BT_1512, Cell surface protein in Bacteroides thetaiotaomicron [Q8A7L2]

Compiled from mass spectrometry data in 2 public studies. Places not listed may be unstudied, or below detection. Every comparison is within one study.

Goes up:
  glucose-6-phosphate dehydrogenase (BT1221) deletion vs wild type [outer membrane vesicles from cultures of Bacteroides thetaiotaomicron VPI-5482]: 3.3-fold (n=5)
  rokA (glucokinase) deletion vs wild type [whole cells of Bacteroides thetaiotaomicron VPI-5482]: 3.6-fold (n=5)

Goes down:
  ppGpp0 in rokA deletion vs rokA deletion alone [whole cells of Bacteroides thetaiotaomicron VPI-5482]: 2.1-fold (n=5)